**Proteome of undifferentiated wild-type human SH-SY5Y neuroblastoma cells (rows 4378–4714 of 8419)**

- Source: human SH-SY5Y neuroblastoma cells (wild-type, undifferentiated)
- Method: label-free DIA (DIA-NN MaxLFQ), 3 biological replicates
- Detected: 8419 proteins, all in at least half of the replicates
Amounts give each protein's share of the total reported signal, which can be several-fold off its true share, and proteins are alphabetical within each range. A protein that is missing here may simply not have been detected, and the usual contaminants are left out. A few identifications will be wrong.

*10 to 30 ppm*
- ABCD1 (ATP-binding cassette sub-family D member 1)
- ABITRAM (Protein Abitram)
- ACAD11 (Acyl-CoA dehydrogenase family member 11)
- ACOX3 (Peroxisomal acyl-coenzyme A oxidase 3)
- ADGRL2 (Adhesion G protein-coupled receptor L2)
- AFG2B (ATPase family gene 2 protein homolog B)
- AGGF1 (Angiogenic factor with G patch and FHA domains 1)
- ANKHD1 (Ankyrin repeat and KH domain-containing protein 1)
- ANKS1A (Ankyrin repeat and SAM domain-containing protein 1A)
- ARAP3 (Arf-GAP with Rho-GAP domain, ANK repeat and PH domain-containing protein 3)
- ARB2A (Cotranscriptional regulator ARB2A)
- ARFRP1 (ADP-ribosylation factor-related protein 1)
- ARL15 (ADP-ribosylation factor-like protein 15)
- ARPP19 (cAMP-regulated phosphoprotein 19)
- ARRB2 (Beta-arrestin-2)
- ARRDC1 (Arrestin domain-containing protein 1)
- ASB6 (Ankyrin repeat and SOCS box protein 6)
- ASPM (Abnormal spindle-like microcephaly-associated protein)
- ATF7IP (Activating transcription factor 7-interacting protein 1)
- ATP11B (Phospholipid-transporting ATPase IF)
- AURKB (Aurora kinase B)
- B3GALT6 (Beta-1,3-galactosyltransferase 6)
- B3GLCT (Beta-1,3-glucosyltransferase)
- BECN1 (Beclin-1)
- BLOC1S1 (Biogenesis of lysosome-related organelles complex 1 subunit 1)
- BOLA1 (BolA-like protein 1)
- BRK1 (Protein BRICK1)
- BUB1B (Mitotic checkpoint serine/threonine-protein kinase BUB1 beta)
- C11orf98 (Uncharacterized protein C11orf98)
- CAMK4 (Calcium/calmodulin-dependent protein kinase type IV)
- CAPN15 (Calpain-15)
- CAPN5 (Calpain-5)
- CARD19 (Caspase recruitment domain-containing protein 19)
- CASK (Peripheral plasma membrane protein CASK)
- CBLL1 (E3 ubiquitin-protein ligase Hakai)
- CDK12 (Cyclin-dependent kinase 12)
- CDKAL1 (Threonylcarbamoyladenosine tRNA methylthiotransferase)
- CDYL (Chromodomain Y-like protein)
- CENPC (Centromere protein C)
- CEP290 (Centrosomal protein of 290 kDa)
- CEP85 (Centrosomal protein of 85 kDa)
- CETN3 (Centrin-3)
- CHAF1A (Chromatin assembly factor 1 subunit A)
- CHD6 (Chromodomain-helicase-DNA-binding protein 6)
- CHFR (E3 ubiquitin-protein ligase CHFR)
- CHTF18 (Chromosome transmission fidelity protein 18 homolog)
- CIZ1 (Cip1-interacting zinc finger protein)
- CLDND1 (Claudin domain-containing protein 1)
- COG2 (Conserved oligomeric Golgi complex subunit 2)
- COIL (Coilin)
- COPZ2 (Coatomer subunit zeta-2)
- CPVL (Probable serine carboxypeptidase CPVL)
- CRADD (Death domain-containing protein CRADD)
- CREBBP (CREB-binding protein)
- CSNK1E (Casein kinase I isoform epsilon)
- CTDNEP1 (CTD nuclear envelope phosphatase 1)
- CTU1 (Cytoplasmic tRNA 2-thiolation protein 1)
- CUEDC1 (CUE domain-containing protein 1)
- CUEDC2 (CUE domain-containing protein 2)
- DAG1 (Dystroglycan 1)
- DAXX (Death domain-associated protein 6)
- DCAF1 (DDB1- and CUL4-associated factor 1)
- DDX55 (ATP-dependent RNA helicase DDX55)
- DENND4C (DENN domain-containing protein 4C)
- DERL2 (Derlin-2)
- DHRS7B (Dehydrogenase/reductase SDR family member 7B)
- DHX33 (ATP-dependent RNA helicase DHX33)
- DIXDC1 (Dixin)
- DMAC2 (Distal membrane-arm assembly complex protein 2)
- DMAP1 (DNA methyltransferase 1-associated protein 1)
- DNAJB14 (DnaJ homolog subfamily B member 14)
- DOCK10 (Dedicator of cytokinesis protein 10)
- DPP8 (Dipeptidyl peptidase 8)
- DYNC2I1 (Cytoplasmic dynein 2 intermediate chain 1)
- DYNLT3 (Dynein light chain Tctex-type 3)
- EARS2 (Nondiscriminating glutamyl-tRNA synthetase EARS2, mitochondrial)
- ECT2 (Protein ECT2)
- EFNB2 (Ephrin-B2)
- ELP6 (Elongator complex protein 6)
- ENO3 (Beta-enolase)
- ETV6 (Transcription factor ETV6)
- EXT2 (Exostosin-2)
- FAM120B (Constitutive coactivator of peroxisome proliferator-activated receptor gamma)
- FBXL12 (F-box/LRR-repeat protein 12)
- FBXO30 (F-box only protein 30)
- FCGRT (IgG receptor FcRn large subunit p51)
- FCHSD1 (F-BAR and double SH3 domains protein 1)
- FIGNL1 (Fidgetin-like protein 1)
- FILIP1 (Filamin-A-interacting protein 1)
- FKBP1A (Peptidyl-prolyl cis-trans isomerase FKBP1A)
- FNBP4 (Formin-binding protein 4)
- FNTB (Protein farnesyltransferase subunit beta)
- FOXRED2 (FAD-dependent oxidoreductase domain-containing protein 2)
- FYCO1 (FYVE and coiled-coil domain-containing protein 1)
- GAL3ST3 (Galactose-3-O-sulfotransferase 3)
- GAS6 (Growth arrest-specific protein 6)
- GCC1 (GRIP and coiled-coil domain-containing protein 1)
- GCSH (Glycine cleavage system H protein, mitochondrial)
- GDAP2 (Ganglioside-induced differentiation-associated protein 2)
- GEMIN6 (Gem-associated protein 6)
- GHDC (GH3 domain-containing protein)
- GINS1 (DNA replication complex GINS protein PSF1)
- GJA1 (Gap junction alpha-1 protein)
- GLCE (D-glucuronyl C5-epimerase)
- GLIPR1 (Glioma pathogenesis-related protein 1)
- GLMN (Glomulin)
- GNB1L (Guanine nucleotide-binding protein subunit beta-like protein 1)
- GPC1 (Glypican-1)
- GRAMD1A (Protein Aster-A)
- GSTCD (Glutathione S-transferase C-terminal domain-containing protein)
- GUCY1A1 (Guanylate cyclase soluble subunit alpha-1)
- HAX1 (HCLS1-associated protein X-1)
- HEATR5B (HEAT repeat-containing protein 5B)
- HECTD4 (Probable E3 ubiquitin-protein ligase HECTD4)
- HELZ2 (3'-5' exoribonuclease HELZ2)
- HGH1 (Protein HGH1 homolog)
- HGSNAT (Heparan-alpha-glucosaminide N-acetyltransferase)
- HINT2 (Adenosine 5'-monophosphoramidase HINT2)
- HIP1 (Huntingtin-interacting protein 1)
- HIRIP3 (HIRA-interacting protein 3)
- HMGN4 (High mobility group nucleosome-binding domain-containing protein 4)
- HOOK1 (Protein Hook homolog 1)
- HPS6 (BLOC-2 complex member HPS6)
- HSPG2 (Basement membrane-specific heparan sulfate proteoglycan core protein)
- HTT (Huntingtin)
- IFT74 (Intraflagellar transport protein 74 homolog)
- IFT81 (Intraflagellar transport protein 81 homolog)
- IGF1R (Insulin-like growth factor 1 receptor)
- IGSF8 (Immunoglobulin superfamily member 8)
- INTS12 (Integrator complex subunit 12)
- INTS6 (Integrator complex subunit 6)
- ISCA1 (Iron-sulfur cluster assembly 1 homolog, mitochondrial)
- KATNB1 (Katanin p80 WD40 repeat-containing subunit B1)
- KBTBD2 (Kelch repeat and BTB domain-containing protein 2)
- KBTBD4 (Kelch repeat and BTB domain-containing protein 4)
- KDM3A (Lysine-specific demethylase 3A)
- KIF16B (Kinesin-like protein KIF16B)
- KIF20A (Kinesin-like protein KIF20A)
- KIF21A (Kinesin-like protein KIF21A)
- KIF5C (Kinesin heavy chain isoform 5C)
- KIFAP3 (Kinesin-associated protein 3)
- KLC4 (Kinesin light chain 4)
- KSR1 (Kinase suppressor of Ras 1)
- LAGE3 (EKC/KEOPS complex subunit LAGE3)
- LAMA5 (Laminin subunit alpha-5)
- LEPR (Leptin receptor)
- LIG4 (DNA ligase 4)
- LLGL1 (Lethal(2) giant larvae protein homolog 1)
- LRRC49 (Leucine-rich repeat-containing protein 49)
- LRRC8A (Volume-regulated anion channel subunit LRRC8A)
- LTBP1 (Latent-transforming growth factor beta-binding protein 1)
- LYRM2 (LYR motif-containing protein 2)
- MAIP1 (m-AAA protease-interacting protein 1, mitochondrial)
- MALT1 (Mucosa-associated lymphoid tissue lymphoma translocation protein 1)
- MAOA (Amine oxidase [flavin-containing] A)
- MAP3K2 (Mitogen-activated protein kinase kinase kinase 2)
- MAPK12 (Mitogen-activated protein kinase 12)
- MARCHF5 (E3 ubiquitin-protein ligase MARCHF5)
- MBD3 (Methyl-CpG-binding domain protein 3)
- MBTPS2 (Membrane-bound transcription factor site-2 protease)
- MED12 (Mediator of RNA polymerase II transcription subunit 12)
- MED15 (Mediator of RNA polymerase II transcription subunit 15)
- MED20 (Mediator of RNA polymerase II transcription subunit 20)
- MED24 (Mediator of RNA polymerase II transcription subunit 24)
- Mgu (Uroporphyrinogen-III synthase)
- MID1 (E3 ubiquitin-protein ligase Midline-1)
- MIER1 (Mesoderm induction early response protein 1)
- MKLN1 (Muskelin)
- MOCS2 (Molybdopterin synthase catalytic subunit)
- MOCS3 (Adenylyltransferase and sulfurtransferase MOCS3)
- MORF4L2 (Mortality factor 4-like protein 2)
- MPI (Mannose-6-phosphate isomerase)
- MRPL33 (Large ribosomal subunit protein bL33m)
- MRPS14 (Small ribosomal subunit protein uS14m)
- MTARC2 (Mitochondrial amidoxime reducing component 2)
- MTCL1 (Microtubule cross-linking factor 1)
- MTF2 (Metal-response element-binding transcription factor 2)
- MTIF2 (Translation initiation factor IF-2, mitochondrial)
- MTNAP1 (Mitochondrial nucleoid-associated protein 1)
- NAA16 (N-alpha-acetyltransferase 16, NatA auxiliary subunit)
- NAGA (Alpha-N-acetylgalactosaminidase)
- NAT1 (Arylamine N-acetyltransferase 1)
- NCAPD3 (Condensin-2 complex subunit D3)
- NCAPG2 (Condensin-2 complex subunit G2)
- NDUFA7 (NADH dehydrogenase [ubiquinone] 1 alpha subcomplex subunit 7)
- NEDD4L (E3 ubiquitin-protein ligase NEDD4-like)
- NEMP1 (Nuclear envelope integral membrane protein 1)
- NFIC (Nuclear factor 1 C-type)
- NFRKB (Nuclear factor related to kappa-B-binding protein)
- NHERF2 (Na(+)/H(+) exchange regulatory cofactor NHE-RF2)
- NISCH (Nischarin)
- NSD3 (Histone-lysine N-methyltransferase NSD3)
- NSMCE1 (Non-structural maintenance of chromosomes element 1 homolog)
- NTAN1 (Protein N-terminal asparagine amidohydrolase)
- NUDT16L1 (Tudor-interacting repair regulator protein)
- ORC5 (Origin recognition complex subunit 5)
- OSBPL2 (Oxysterol-binding protein-related protein 2)
- OSGEPL1 (tRNA N6-adenosine threonylcarbamoyltransferase, mitochondrial)
- OXSM (3-oxoacyl-[acyl-carrier-protein] synthase, mitochondrial)
- PAN2 (PAN2-PAN3 deadenylation complex catalytic subunit PAN2)
- PANK4 (4'-phosphopantetheine phosphatase)
- PARL (Presenilin-associated rhomboid-like protein, mitochondrial)
- PARP14 (Protein mono-ADP-ribosyltransferase PARP14)
- PARP2 (Poly [ADP-ribose] polymerase 2)
- PCDHGC3 (Protocadherin gamma-C3)
- PDE3A (cGMP-inhibited 3',5'-cyclic phosphodiesterase 3A)
- PDE5A (cGMP-specific 3',5'-cyclic phosphodiesterase)
- PEG10 (Retrotransposon-derived protein PEG10)
- PEX1 (Peroxisomal ATPase PEX1)
- PGM2L1 (Glucose 1,6-bisphosphate synthase)
- PHF12 (PHD finger protein 12)
- PHF19 (PHD finger protein 19)
- PHLDA2 (Pleckstrin homology-like domain family A member 2)
- PHLDA3 (Pleckstrin homology-like domain family A member 3)
- PIP5K1A (Phosphatidylinositol 4-phosphate 5-kinase type-1 alpha)
- PITPNM1 (Membrane-associated phosphatidylinositol transfer protein 1)
- PLEKHF2 (Pleckstrin homology domain-containing family F member 2)
- PLS1 (Plastin-1)
- PMS2 (Mismatch repair endonuclease PMS2)
- POC5 (Centrosomal protein POC5)
- POLDIP3 (Polymerase delta-interacting protein 3)
- POLG (DNA polymerase subunit gamma-1)
- POLR3F (DNA-directed RNA polymerase III subunit RPC6)
- POMT1 (Protein O-mannosyl-transferase 1)
- PPP2R5A (Serine/threonine-protein phosphatase 2A 56 kDa regulatory subunit alpha isoform)
- PPP4R3B (Serine/threonine-protein phosphatase 4 regulatory subunit 3B)
- PPP6R1 (Serine/threonine-protein phosphatase 6 regulatory subunit 1)
- PRKD3 (Serine/threonine-protein kinase D3)
- PRKG1 (cGMP-dependent protein kinase 1)
- PRKRIP1 (PRKR-interacting protein 1)
- PRORP (Mitochondrial ribonuclease P catalytic subunit)
- PRPF38B (Pre-mRNA-splicing factor 38B)
- PRPS2 (Ribose-phosphate pyrophosphokinase 2)
- PRR3 (Proline-rich protein 3)
- PSMD10 (26S proteasome non-ATPase regulatory subunit 10)
- PSMG3 (Proteasome assembly chaperone 3)
- PTCD1 (Pentatricopeptide repeat-containing protein 1, mitochondrial)
- PTS (6-pyruvoyl tetrahydrobiopterin synthase)
- PTX3 (Pentraxin-related protein PTX3)
- PUS7L (Pseudouridylate synthase PUS7L)
- PXDC1 (PX domain-containing protein 1)
- R3HCC1 (R3H and coiled-coil domain-containing protein 1)
- RAB19 (Ras-related protein Rab-19)
- RAB8B (Ras-related protein Rab-8B)
- RBCK1 (RanBP-type and C3HC4-type zinc finger-containing protein 1)
- RBM15B (Putative RNA-binding protein 15B)
- RBM33 (RNA-binding protein 33)
- RBPJ (Recombining binding protein suppressor of hairless)
- RCOR1 (REST corepressor 1)
- REEP6 (Receptor expression-enhancing protein 6)
- REXO1 (RNA exonuclease 1 homolog)
- RGS19 (Regulator of G-protein signaling 19)
- RING1 (E3 ubiquitin-protein ligase RING1)
- RIOX2 (Ribosomal oxygenase 2)
- RMC1 (Regulator of MON1-CCZ1 complex)
- RNASEH1 (Ribonuclease H1)
- RNF113A (E3 ubiquitin-protein ligase RNF113A)
- RNF167 (E3 ubiquitin-protein ligase RNF167)
- RNF169 (E3 ubiquitin-protein ligase RNF169)
- RNPC3 (RNA-binding region-containing protein 3)
- RPAP1 (RNA polymerase II-associated protein 1)
- RRN3 (RNA polymerase I-specific transcription initiation factor RRN3)
- RSBN1L (Lysine-specific demethylase RSBN1L)
- RSPRY1 (RING finger and SPRY domain-containing protein 1)
- RUFY3 (Protein RUFY3)
- SAC3D1 (SAC3 domain-containing protein 1)
- SCAF4 (SR-related and CTD-associated factor 4)
- SCML2 (Sex comb on midleg-like protein 2)
- SDR39U1 (Epimerase family protein SDR39U1)
- SEC14L1 (SEC14-like protein 1)
- SFRP1 (Secreted frizzled-related protein 1)
- SFXN2 (Sideroflexin-2)
- SGPP1 (Sphingosine-1-phosphate phosphatase 1)
- SHFL (Shiftless antiviral inhibitor of ribosomal frameshifting protein)
- SLC27A1 (Long-chain fatty acid transport protein 1)
- SLC37A4 (Glucose-6-phosphate exchanger SLC37A4)
- SLC38A4 (Sodium-coupled neutral amino acid transporter 4)
- SLMAP (Sarcolemmal membrane-associated protein)
- SLU7 (Pre-mRNA-splicing factor SLU7)
- SMAD2 (Mothers against decapentaplegic homolog 2)
- SMARCAD1 (SWI/SNF-related matrix-associated actin-dependent regulator of chromatin subfamily A containing DEAD/H box 1)
- SMG7 (Nonsense-mediated mRNA decay factor SMG7)
- SPTB (Spectrin beta chain, erythrocytic)
- STK3 (Serine/threonine-protein kinase 3)
- SUZ12 (Polycomb protein SUZ12)
- SYNE2 (Nesprin-2)
- TAB2 (TGF-beta-activated kinase 1 and MAP3K7-binding protein 2)
- TACC1 (Transforming acidic coiled-coil-containing protein 1)
- TAF6L (TAF6-like RNA polymerase II p300/CBP-associated factor-associated factor 65 kDa subunit 6L)
- TAPT1 (Transmembrane anterior posterior transformation protein 1 homolog)
- TBC1D13 (TBC1 domain family member 13)
- TBC1D24 (TBC1 domain family member 24)
- TBC1D4 (TBC1 domain family member 4)
- TEAD1 (Transcriptional enhancer factor TEF-1)
- THAP11 (THAP domain-containing protein 11)
- THSD4 (Thrombospondin type-1 domain-containing protein 4)
- TJAP1 (Tight junction-associated protein 1)
- TLE1 (Transducin-like enhancer protein 1)
- TNK2 (Activated CDC42 kinase 1)
- TNRC6A (Trinucleotide repeat-containing gene 6A protein)
- TOE1 (Target of EGR1 protein 1)
- TOM1 (Target of Myb1 membrane trafficking protein)
- TOX4 (TOX high mobility group box family member 4)
- TPRKB (EKC/KEOPS complex subunit TPRKB)
- TRAPPC12 (Trafficking protein particle complex subunit 12)
- TRAPPC13 (Trafficking protein particle complex subunit 13)
- TRAPPC9 (Trafficking protein particle complex subunit 9)
- TRIM24 (Transcription intermediary factor 1-alpha)
- TRIM4 (E3 ubiquitin-protein ligase TRIM4)
- TRIM46 (Tripartite motif-containing protein 46)
- TRMT61A (tRNA (adenine(58)-N(1))-methyltransferase catalytic subunit TRMT61A)
- TSPYL1 (Testis-specific Y-encoded-like protein 1)
- TXNL4A (Thioredoxin-like protein 4A)
- TXNRD2 (Thioredoxin reductase 2, mitochondrial)
- UBIAD1 (UbiA prenyltransferase domain-containing protein 1)
- UBR2 (E3 ubiquitin-protein ligase UBR2)
- UPF2 (Regulator of nonsense transcripts 2)
- URB1 (Nucleolar pre-ribosomal-associated protein 1)
- USP16 (Ubiquitin carboxyl-terminal hydrolase 16)
- VANGL1 (Vang-like protein 1)
- VEZF1 (Vascular endothelial zinc finger 1)
- VPS50 (Syndetin)
- VPS72 (Vacuolar protein sorting-associated protein 72 homolog)
- WDR37 (WD repeat-containing protein 37)
- XPNPEP3 (Xaa-Pro aminopeptidase 3)
- XPO4 (Exportin-4)
- YRDC (Threonylcarbamoyl-AMP synthase)
- YTHDC2 (3'-5' RNA helicase YTHDC2)
- ZFP1 (Zinc finger protein 1 homolog)
- ZKSCAN1 (Zinc finger protein with KRAB and SCAN domains 1)
- ZMYM2 (Zinc finger MYM-type protein 2)
- ZMYM4 (Zinc finger MYM-type protein 4)
- ZMYND8 (MYND-type zinc finger-containing chromatin reader ZMYND8)
- ZNF185 (Zinc finger protein 185)
- ZNF629 (Zinc finger protein 629)
- ZNF827 (Zinc finger protein 827)
- ZPR1 (Zinc finger protein ZPR1)